Title: SNRPG (Small nuclear ribonucleoprotein G), Sus scrofa

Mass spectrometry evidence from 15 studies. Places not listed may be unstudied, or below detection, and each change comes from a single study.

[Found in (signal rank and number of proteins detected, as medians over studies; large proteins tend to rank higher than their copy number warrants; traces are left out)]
- jejunum  rank 270 of 3500 (1 study)
- ileum  rank 280 of 3300 (1 study)
- pancreatic ductal organoids  rank 560 of 8300 (1 study)
- lung  rank 650 of 6100 (1 study)
- cecum  rank 630 of 3500 (1 study)
- longissimus dorsi muscle  rank 800 of 5100 (1 study)
- pancreas  rank 1100 of 6500 (2 studies, 860 to 1300)
- proximal colon  rank 900 of 3500 (1 study)
- peripheral blood mononuclear cells  rank 920 of 2800 (1 study)
- stomach pylorus  rank 960 of 3000 (1 study)
- distal colon  rank 1100 of 3200 (1 study)
- lung  rank 1400 of 4600 (1 study)
- pituitary gland  rank 1600 of 6400 (1 study)
- duodenum  rank 1200 of 3500 (1 study)
- liver  rank 2100 of 5600 (1 study)
- lung lower lobe  rank 2000 of 3200 (1 study)
- endometrium  rank 2600 of 5100 (1 study)
- granulosa cells  rank 2700 of 4300 (1 study)
- anterior pituitary cells  rank 4400 of 6400 (1 study)

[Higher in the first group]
- skeletal muscle (tibialis cranialis) of 3.5-month-old pigs | Duchenne muscular dystrophy model (DMD exon 52 deletion) vs wild type | 2.1-fold (n=3)

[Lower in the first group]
- longissimus dorsi muscle of large-body Lijiang pigs | 6 months vs 0 months old, large-body Lijiang pigs | 3-fold (n=3)
- longissimus dorsi muscle of small-body Lijiang pigs | 6 months vs 0 months old, small-body Lijiang pigs | 2.6-fold (n=3)